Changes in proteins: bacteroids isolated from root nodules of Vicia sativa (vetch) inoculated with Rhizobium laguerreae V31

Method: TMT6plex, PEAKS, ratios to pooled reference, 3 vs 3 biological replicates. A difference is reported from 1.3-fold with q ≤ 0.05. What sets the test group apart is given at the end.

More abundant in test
gene_or_accession	protein	factor	replicates_agreeing	q
S2V31_4514_contig_6_chr	hypothetical_protein_1296	1.6×	3/3	0.01
S2V31_1564_contig_12_chr	Stress_response_diiron-containing_protein_YciF	1.5×	3/3	0.02
S2V31_3704_contig_5_chr	Putative_transmembrane_protein_32	1.5×	3/3	0.02
S2V31_2032_contig_14_chr	Hydroxymethylpyrimidine_ABC_transporter_substrate-binding_component_01	1.5×	3/3	0.01
S2V31_1133_contig_12_chr	Glyoxalase_family_protein_03	1.4×	3/3	0.02
S2V31_5776_contig_4_P1	16_kDa_heat_shock_protein_A_02	1.4×	3/3	0.02
S2V31_3508_contig_49_chr	DNA-directed_RNA_polymerase_beta_subunit_EC_2.7.7.6_02	1.4×	3/3	0.03
S2V31_3507_contig_49_chr	DNA-directed_RNA_polymerase_beta_subunit_EC_2.7.7.6_01	1.4×	3/3	0.03
S2V31_5906_contig_40_P1	Cell_division-associated_ATP-dependent_zinc_metalloprotease_FtsH_02	1.3×	2/2	0.03
S2V31_2613_contig_2_chr	Homogentisate_1_2-dioxygenase_EC_1.13.11.5_01	1.3×	3/3	0.03
S2V31_0584_contig_1_chr	Glucose_dehydrogenase_PQQ-dependent_EC_1.1.5.2	1.3×	3/3	0.03
S2V31_1653_contig_12_chr	ABC_transporter_substrate-binding_protein_cluster_11_riboflavin_purine_nucleoside_unknown_01	1.3×	3/3	0.03
S2V31_1287_contig_12_chr	Osmoprotectant_ABC_transporter_binding_protein_YehZ	1.3×	3/3	0.02

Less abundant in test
gene_or_accession	protein_name	factor	replicates_agreeing	q
S2V31_2370_contig_2_chr	Mll0665_protein	3.6×	3/3	9e-06
S2V31_0050_contig_1_chr	Heat_shock_protein_10_kDa_family_chaperone_GroES_01	1.7×	3/3	0.002
S2V31_2069_contig_14_chr	lipoprotein_Omp19	1.7×	3/3	0.01
S2V31_0607_contig_1_chr	Peptide-methionine_R_-S-oxide_reductase_MsrB_EC_1.8.4.12	1.6×	3/3	0.02
S2V31_0834_contig_1_chr	Nucleoside_diphosphate_kinase_EC_2.7.4.6	1.5×	3/3	0.01
S2V31_3712_contig_5_chr	Thioredoxin	1.4×	3/3	0.02
S2V31_3479_contig_43_chr	LSU_ribosomal_protein_L30p_L7e	1.4×	3/3	0.02
S2V31_2601_contig_2_chr	Universal_stress_protein_UspA_and_related_nucleotide-binding_proteins_02	1.4×	3/3	0.02
S2V31_1849_contig_13_chr	RidA_YER057c_UK114_superfamily_group_2_YoaB-like_protein_01	1.4×	3/3	0.01
S2V31_0069_contig_1_chr	Uncharacterized_protein_Bsl7517_homolog	1.4×	3/3	0.04
S2V31_3566_contig_5_chr	4Fe-4S_dicluster_fused_with_DUF3470	1.4×	3/3	0.02
S2V31_0813_contig_1_chr	Acyl_carrier_protein_01	1.4×	3/3	0.02
S2V31_1735_contig_12_chr	SSU_ribosomal_protein_S15p_S13e	1.4×	3/3	0.03
S2V31_6030_contig_19_P2	hypothetical_protein_1742	1.4×	3/3	0.03
S2V31_6525_contig_19_P3	hypothetical_protein_1898	1.4×	3/3	0.03
S2V31_2944_contig_3_chr	LSU_ribosomal_protein_L25p	1.4×	3/3	0.03
S2V31_3612_contig_5_chr	hypothetical_protein_1033	1.4×	3/3	0.01
S2V31_3512_contig_49_chr	Translation_elongation_factor_G	1.3×	3/3	0.03
S2V31_0789_contig_1_chr	Lysine_decarboxylase_family	1.3×	3/3	0.02
S2V31_3565_contig_5_chr	CarD-like_transcriptional_regulator	1.3×	3/3	0.03

The two groups: drought vs well-watered, vetch host. Bacteroids of Rhizobium laguerreae V31 were purified from root nodules of common vetch (Vicia sativa) plants grown either under drought or with regular watering. Plants were harvested 33 days after inoculation. Drought is a major constraint on legume nitrogen fixation, and bacteroids must cope with the resulting osmotic and oxidative stress inside the nodule.

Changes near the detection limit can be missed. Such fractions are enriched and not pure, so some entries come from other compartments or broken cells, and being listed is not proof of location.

Among proteins higher under drought are the stress-response protein YciF, a 16 kDa small heat shock protein and the osmoprotectant-binding transporter component YehZ, fitting osmotic stress. Several translation components (ribosomal proteins L30, L25 and S15, elongation factor G) and the chaperone GroES are lower. Most changes are below 2-fold; Mll0665 protein stands out with a 3.6-fold decrease.